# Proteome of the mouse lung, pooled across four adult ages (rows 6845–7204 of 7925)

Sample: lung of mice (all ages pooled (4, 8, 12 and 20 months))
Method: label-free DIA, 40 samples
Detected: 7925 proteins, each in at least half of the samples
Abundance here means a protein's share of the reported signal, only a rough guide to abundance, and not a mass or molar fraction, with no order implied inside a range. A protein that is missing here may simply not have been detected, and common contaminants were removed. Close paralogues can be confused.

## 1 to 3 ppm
5031439G07Rik (RIKEN cDNA 5031439G07 gene); Aars2 (Alanine--tRNA ligase, mitochondrial); Abca13 (ATP-binding cassette sub-family A member 13); Abhd13 (Protein ABHD13); Acap1 (Arf-GAP with coiled-coil, ANK repeat and PH domain-containing protein 1); Afg2b (ATPase family gene 2 protein homolog B); Ahi1 (Jouberin); Ahsp (Alpha-hemoglobin-stabilizing protein); Aif1l (Allograft inflammatory factor 1-like); Akap8l (A-kinase anchor protein 8-like); Alpl (Alkaline phosphatase, tissue-nonspecific isozyme); Anapc11 (Anaphase-promoting complex subunit 11); Angpt1 (Angiopoietin-1); Ap5z1 (AP-5 complex subunit zeta-1); Apobec3 (DNA dC->dU-editing enzyme APOBEC-3); Apoc2 (Apolipoprotein C-II); Arhgap10 (Rho GTPase-activating protein 10); Ascc1 (Activating signal cointegrator 1 complex subunit 1); B3gat3 (Galactosylgalactosylxylosylprotein 3-beta-glucuronosyltransferase 3); B3glct (Beta-1,3-glucosyltransferase); Bcas1 (Breast carcinoma-amplified sequence 1 homolog); Bcl2l11 (Bcl-2-like protein 11).
Bcl2l14 (Apoptosis facilitator Bcl-2-like protein 14); Bcl9l (B-cell CLL/lymphoma 9-like protein); Bdh2 (Dehydrogenase/reductase SDR family member 6); Bet1l (BET1-like protein); Bltp1 (Bridge-like lipid transfer protein family member 1); Bltp2 (Bridge-like lipid transfer protein family member 2); Bmper (BMP-binding endothelial regulator protein); Bmpr1a (Bone morphogenetic protein receptor type-1A); Bmx (Cytoplasmic tyrosine-protein kinase BMX); Brd9 (Bromodomain-containing protein 9); Bspry (B box and SPRY domain-containing protein); C1galt1 (Glycoprotein-N-acetylgalactosamine 3-beta-galactosyltransferase 1); C2 (Complement C2); Cacnb2 (Voltage-dependent L-type calcium channel subunit beta-2); Capn7 (Calpain-7); Casc3 (Protein CASC3); Cbs (Cystathionine beta-synthase); Ccdc102a (Coiled-coil domain-containing protein 102A); Ccdc186 (Coiled-coil domain-containing protein 186); Ccdc92 (Coiled-coil domain-containing protein 92); Cd226 (CD226 antigen); Cd48 (CD48 antigen).
Cd99l2 (CD99 antigen-like protein 2); Cdk12 (Cyclin-dependent kinase 12); Cdk19/Cdk8 (Cyclin-dependent kinase 19); Cdk2 (Cyclin-dependent kinase 2); Cdkn2b (Cyclin-dependent kinase 4 inhibitor B); Cds1 (Phosphatidate cytidylyltransferase 1); Cela1 (Chymotrypsin-like elastase family member 1); Cfap161 (Cilia- and flagella-associated protein 161); Cfap45 (Cilia- and flagella-associated protein 45); Cfap70 (Cilia- and flagella-associated protein 70); Cfap91 (Cilia- and flagella-associated protein 91); Chchd1 (Small ribosomal subunit protein mS37); Chd8 (Chromodomain-helicase-DNA-binding protein 8); Ciao2b (Cytosolic iron-sulfur assembly component 2B); Cibar2 (CBY1-interacting BAR domain-containing protein 2); Cldn10 (Claudin-10); Cmah (Cytidine monophosphate-N-acetylneuraminic acid hydroxylase); Coa5 (Cytochrome c oxidase assembly factor 5); Coq8b (Atypical kinase COQ8B, mitochondrial); Cst6 (Cystatin E/M); Cstdc4 (Cystatin domain-containing 4); Ctu1 (Cytoplasmic tRNA 2-thiolation protein 1).
Custos (Protein CUSTOS); Cyp2b19 (Cytochrome P450 2B19); Dapk1 (Death-associated protein kinase 1); Ddx52 (Probable ATP-dependent RNA helicase DDX52); Dennd4a (DENN/MADD domain-containing 4A); Desi1 (Desumoylating isopeptidase 1); Dgat1 (Diacylglycerol O-acyltransferase 1); Dhx40 (Probable ATP-dependent RNA helicase DHX40); Dnai1 (Dynein axonemal intermediate chain 1); Dnali1 (Axonemal dynein light intermediate polypeptide 1); Dnmbp (Dynamin-binding protein); Dohh (Deoxyhypusine hydroxylase); Dop1a (Protein DOP1A); Dph1 (2-(3-amino-3-carboxypropyl)histidine synthase subunit 1); Dpyd (Dihydropyrimidine dehydrogenase [NADP(+)]); Dpys (Dihydropyrimidinase); Dusp12 (Dual specificity protein phosphatase 12); Dusp28 (Dual specificity phosphatase 28); Dusp7 (Dual specificity protein phosphatase 7); Dvl2 (Segment polarity protein dishevelled homolog DVL-2); Dxo (Decapping and exoribonuclease protein); Eepd1 (Endonuclease/exonuclease/phosphatase family domain-containing protein 1).
Ehmt2 (Histone-lysine N-methyltransferase EHMT2); Elmod2 (ELMO domain-containing protein 2); Emg1 (Ribosomal RNA small subunit methyltransferase NEP1); Enpp2 (Autotaxin); Ep300 (Histone acetyltransferase p300); Epha1 (Ephrin type-A receptor 1); Errfi1 (ERBB receptor feedback inhibitor 1); Etv3 (ETS translocation variant 3); Ezh1 (Histone-lysine N-methyltransferase EZH1); Fam104a (Family with sequence similarity 104, member A); Fam81a (Protein FAM81A); Fbxw8 (F-box/WD repeat-containing protein 8); Fcrla (Fc receptor-like A); Fem1al/Fem1aa (Protein fem-1 homolog A-like); Fmo4 (Dimethylaniline monooxygenase [N-oxide-forming] 4); Focad (Focadhesin); Foxo3 (Forkhead box protein O3); Foxred1 (FAD-dependent oxidoreductase domain-containing protein 1); Ftcd (Formimidoyltransferase-cyclodeaminase); Fzd1 (Frizzled-1); Gas1 (Growth arrest-specific protein 1); Gas2l1 (GAS2-like protein 1).
Gatb (Glutamyl-tRNA(Gln) amidotransferase subunit B, mitochondrial); Gimap5 (GTPase IMAP family member 5); Glmn (Glomulin); Gmeb2 (Glucocorticoid modulatory element-binding protein 2); Gnl3 (Guanine nucleotide-binding protein-like 3); Golga1 (Golgin subfamily A member 1); Golm1 (Golgi membrane protein 1); Gpat3 (Glycerol-3-phosphate acyltransferase 3); Gpat4 (Glycerol-3-phosphate acyltransferase 4); Gpatch8 (G patch domain-containing protein 8); Gpc1 (Glypican-1); Gpn3 (GPN-loop GTPase 3); Gpr107 (Protein GPR107); Gpr155 (Lysosomal cholesterol signaling protein); Gpr180 (Integral membrane protein GPR180); Gpr89 (Golgi pH regulator); Gpt2 (Alanine aminotransferase 2); Gtpbp3 (5-taurinomethyluridine-[tRNA] synthase subunit GTPB3, mitochondrial); Guf1 (Translation factor Guf1, mitochondrial); Habp4 (Intracellular hyaluronan-binding protein 4); Hace1 (E3 ubiquitin-protein ligase HACE1); Haus6 (HAUS augmin-like complex, subunit 6).
Hcfc2 (Host cell factor 2); Hdac5 (Histone deacetylase 5); Hecw2 (E3 ubiquitin-protein ligase HECW2); Hgf (Hepatocyte growth factor); Hltf (Helicase-like transcription factor); Homer1 (Homer protein homolog 1); Hpcal4 (Hippocalcin-like protein 4); Hvcn1 (Voltage-gated hydrogen channel 1); Ifi203 (Interferon-activable protein 203); Ighv1-82 (Immunoglobulin heavy variable 1-82); Ighv8-12 (Immunoglobulin heavy variable V8-12); Igkv12-38 (Immunoglobulin kappa chain variable 12-38); Igkv6-23 (Immunoglobulin kappa variable 6-23); Igkv8-19 (Immunoglobulin kappa variable 8-19); Igsf8 (Immunoglobulin superfamily member 8); Ints14 (Integrator complex subunit 14); Isca1 (Iron-sulfur cluster assembly 1 homolog, mitochondrial); Itgb2l (Integrin beta-2-like protein); Jak2 (Tyrosine-protein kinase JAK2); Jund (Transcription factor JunD); Kank1 (KN motif and ankyrin repeat domains 1); Katnb1 (Katanin p80 WD40 repeat-containing subunit B1).
Kctd5 (BTB/POZ domain-containing protein KCTD5); Kdm1b (Lysine-specific histone demethylase 1B); Khnyn (Protein KHNYN); Kifc3 (Kinesin-like protein KIFC3); Klf4 (Krueppel-like factor 4); Klhdc4 (Kelch domain-containing protein 4); Kmo (Kynurenine 3-monooxygenase); L1cam (Neural cell adhesion molecule L1); Ldlrad1 (Low density lipoprotein receptor class A domain-containing 1); Leng8 (Leukocyte receptor cluster member 8 homolog); Lgi3 (Leucine-rich repeat LGI family member 3); Limk2 (LIM domain kinase 2); Llph (Protein LLP homolog); Lrrc34 (Leucine-rich repeat-containing protein 34); Ltc4s (Leukotriene C4 synthase); Lurap1 (Leucine rich adaptor protein 1); Ly6d (Lymphocyte antigen 6D); Mad2l1bp (MAD2L1-binding protein); Mau2 (MAU2 chromatid cohesion factor homolog); Med12 (Mediator of RNA polymerase II transcription subunit 12); Med15 (Mediator of RNA polymerase II transcription subunit 15); Med27 (Mediator of RNA polymerase II transcription subunit 27).
Misp (Mitotic interactor and substrate of PLK1); Mknk1 (MAP kinase-interacting serine/threonine-protein kinase 1); Mkrn1 (E3 ubiquitin-protein ligase makorin-1); Mocs2 (Molybdopterin synthase sulfur carrier subunit); Mrpl30 (Large ribosomal subunit protein uL30m); Mrps18a (Large ribosomal subunit protein mL66); Mrps18c (Small ribosomal subunit protein bS18m); Mrps25 (Small ribosomal subunit protein mS25); Mrtfa (Myocardin-related transcription factor A); Mtus1 (Microtubule-associated tumor suppressor 1 homolog); Mvb12b (Multivesicular body subunit 12B); Mybpc2 (Myosin-binding protein C, fast-type); Myo9a (Unconventional myosin-IXa); Nab1 (NGFI-A-binding protein 1); Nadsyn1 (Glutamine-dependent NAD(+) synthetase); Nars2 (Asparaginyl-tRNA synthetase); Ncapg2 (Condensin-2 complex subunit G2); Ndufaf1 (Complex I intermediate-associated protein 30, mitochondrial); Ndufaf5 (Arginine-hydroxylase NDUFAF5, mitochondrial); Nefm (Neurofilament medium polypeptide); Nek1 (Serine/threonine-protein kinase Nek1); Nfatc2 (Nuclear factor of activated T-cells, cytoplasmic 2).
Nfatc2ip (NFATC2-interacting protein); Nfx1 (Transcriptional repressor NF-X1); Ninj1 (Ninjurin-1); Nme5 (Nucleoside diphosphate kinase homolog 5); Nnmt (Nicotinamide N-methyltransferase); Nol11 (Nucleolar protein 11); Nop14 (Nucleolar protein 14); Nr2c2 (Nuclear receptor subfamily 2 group C member 2); Nudt13 (NAD(P)H pyrophosphatase NUDT13, mitochondrial); Oas2 (2'-5'-oligoadenylate synthase 2); Obp1a (Odorant-binding protein 1a); Odad1 (Outer dynein arm-docking complex subunit 1); Odf2 (Outer dense fiber protein 2); Ogfod1 (Prolyl 3-hydroxylase OGFOD1); Osbp2 (Oxysterol-binding protein 2); Osbpl7 (Oxysterol-binding protein); Osmr (Oncostatin-M-specific receptor subunit beta); P3h3 (Prolyl 3-hydroxylase 3); P3h4 (Endoplasmic reticulum protein SC65); Parvg (Gamma-parvin); Pcdh12 (Protocadherin-12); Pde4a (3',5'-cyclic-AMP phosphodiesterase 4A).
Pde8b (High affinity cAMP-specific and IBMX-insensitive 3',5'-cyclic phosphodiesterase 8B); Pdrg1 (p53 and DNA damage-regulated protein 1); Pex10 (Peroxisome biogenesis factor 10); Pex12 (Peroxisome assembly protein 12); Pex6 (Peroxisomal ATPase PEX6); Pex7 (Peroxisomal targeting signal 2 receptor); Phc3 (Polyhomeotic-like protein 3); Phf10 (PHD finger protein 10); Phf24 (PHD finger protein 24); Phlpp1 (PH domain leucine-rich repeat-containing protein phosphatase 1); Phospho2 (Pyridoxal phosphate phosphatase PHOSPHO2); Phyh (Phytanoyl-CoA dioxygenase, peroxisomal); Pipox (Peroxisomal sarcosine oxidase); Plcb2 (1-phosphatidylinositol 4,5-bisphosphate phosphodiesterase beta-2); Plcd3 (1-phosphatidylinositol 4,5-bisphosphate phosphodiesterase delta-3); Plcl2 (Inactive phospholipase C-like protein 2); Plekha6 (Pleckstrin homology domain-containing family A member 6); Plekhm2 (Pleckstrin homology domain-containing family M member 2); Pnkd (Probable thioesterase PNKD); Pno1 (RNA-binding protein PNO1); Polb (DNA polymerase beta); Polr2m (DNA-directed RNA polymerase II subunit GRINL1A).
Popdc1 (Popeye domain-containing protein 1); Ppan (Suppressor of SWI4 1 homolog); Prkcq (Protein kinase C theta type); Proc (Vitamin K-dependent protein C); Proz (Vitamin K-dependent protein Z); Prr12 (Proline-rich protein 12); Psd3 (PH and SEC7 domain-containing protein 3); Psen2 (Presenilin-2); Psmg3 (Proteasome assembly chaperone 3); Pum3 (Pumilio homolog 3); Pus10 (tRNA pseudouridine synthase Pus10); Pxmp2 (Peroxisomal membrane protein 2); Q66JV7 (Uncharacterized protein C8orf58 homolog); R3hdm2 (R3H domain-containing protein 2); Rab28 (Ras-related protein Rab-28); Rab38 (Ras-related protein Rab-38); Rab43 (Ras-related protein Rab-43); Rap1gap (Rap1 GTPase-activating protein 1); Rapgef4 (Rap guanine nucleotide exchange factor 4); Rapgef5 (Rap guanine nucleotide exchange factor 5); Rassf5 (Ras association domain-containing protein 5); Rbm19 (Probable RNA-binding protein 19).
Recql (ATP-dependent DNA helicase Q1); Relb (Transcription factor RelB); Retn (Resistin); Rexo4 (RNA exonuclease 4); Rfc1 (Replication factor C subunit 1); Rfesd (Rieske domain-containing protein); Rgs19 (Regulator of G-protein signaling 19); Riok1 (Serine/threonine-protein kinase RIO1); Rnpc3 (RNA-binding region-containing protein 3); Rogdi (Protein rogdi homolog); Rpain (RPA-interacting protein); Rpp14 (Ribonuclease P protein subunit p14); Rrp7a (Ribosomal RNA-processing protein 7 homolog A); Rufy2 (RUN and FYVE domain-containing protein 2); Samd8 (Sphingomyelin synthase-related protein 1); Scn3b (Sodium channel regulatory subunit beta-3); Sdc3 (Syndecan-3); Sema4b (Semaphorin-4B); Setdb1 (Histone-lysine N-methyltransferase SETDB1); Shb (SH2 domain-containing adapter protein B); Shroom4 (Protein Shroom4); Siglec5 (Sialic acid-binding Ig-like lectin 5).
Sipa1l2 (Signal-induced proliferation-associated 1-like protein 2); Slc16a10 (Monocarboxylate transporter 10); Slc22a3 (Solute carrier family 22 member 3); Slc30a5 (Proton-coupled zinc antiporter SLC30A5); Slc38a9 (Neutral amino acid transporter 9); Slc41a3 (Solute carrier family 41 member 3); Slc67a1 (Solute carrier family 22 member 18); Slc6a9 (Sodium- and chloride-dependent glycine transporter 1); Smap (Small acidic protein); Smc4 (Structural maintenance of chromosomes protein 4); Smim26 (Gene model 561, (NCBI)); Smtn (Smoothelin); Spp1 (Osteopontin); Srfbp1 (Serum response factor-binding protein 1); Srpk2 (SRSF protein kinase 2); Stk16 (Serine/threonine-protein kinase 16); Suds3 (Sin3 histone deacetylase corepressor complex component SDS3); Sufu (Suppressor of fused homolog); Sumo3 (Small ubiquitin-related modifier 3); Supt3 (SPT3, SAGA and STAGA complex component); Sync (Syncoilin); Tasor (Protein TASOR).
Tbx3 (T-box transcription factor TBX3); Tcf7 (Transcription factor 7); Tcp11l1 (T-complex protein 11-like protein 1); Tctn2 (Tectonic-2); Tent4b (Terminal nucleotidyltransferase 4B); Tfeb (Transcription factor EB); Thsd7a (Thrombospondin type-1 domain-containing protein 7A); Timm17a (Mitochondrial import inner membrane translocase subunit Tim17-A); Tinag (Tubulo-interstitial nephritis antigen); Tmco3 (Transmembrane and coiled-coil domain-containing protein 3); Tmem134 (Transmembrane protein 134); Tmem186 (Transmembrane protein 186); Tmem230 (Transmembrane protein 230); Tmf1 (TATA element modulatory factor); Tnfsf13b (Tumor necrosis factor ligand superfamily member 13B); Tnip1 (TNFAIP3-interacting protein 1); Tomm20 (Mitochondrial import receptor subunit TOM20 homolog); Tprn (Taperin); Tpst2 (Protein-tyrosine sulfotransferase 2); Trmt11 (tRNA (guanine(10)-N(2))-methyltransferase TRMT11); Trp53i11 (Tumor protein p53-inducible protein 11); Ttc28 (Tetratricopeptide repeat protein 28).
Ttc33 (Tetratricopeptide repeat protein 33); Ttc9 (Tetratricopeptide repeat protein 9A); Ube2d1 (Ubiquitin-conjugating enzyme E2 D1); Ubxn2a (UBX domain-containing protein 2A); Ugt1a1 (UDP-glucuronosyltransferase 1A1); Ugt2b34 (UDP-glucuronosyltransferase); Unc13c (Protein unc-13 homolog C); Unc45b (Protein unc-45 homolog B); Urgcp (Up-regulator of cell proliferation); Utp6 (U3 small nucleolar RNA-associated protein 6 homolog); Vamp4 (Vesicle-associated membrane protein 4); Vps13b (Intermembrane lipid transfer protein VPS13B); Wac (WW domain-containing adapter protein with coiled-coil); Wdr20 (WD repeat-containing protein 20); Wdr3 (WD repeat-containing protein 3); Wdr4 (tRNA (guanine-N(7)-)-methyltransferase non-catalytic subunit WDR4); Wdr59 (GATOR2 complex protein WDR59); Wdr70 (WD repeat-containing protein 70); Wdtc1 (WD and tetratricopeptide repeats protein 1); Wiz (Protein Wiz); Xpo6 (Exportin-6); Ythdf2 (YTH domain-containing family protein 2).
Zdhhc8 (Palmitoyltransferase ZDHHC8); Zfp36l2 (mRNA decay activator protein ZFP36L2); Zfyve16 (Zinc finger FYVE domain-containing protein 16); Zfyve26 (Zinc finger FYVE domain-containing protein 26); Znf346 (Zinc finger protein 346); Znf592 (Zinc finger protein 592); Znf652 (Zinc finger protein 652); Znf800 (Zinc finger protein 800).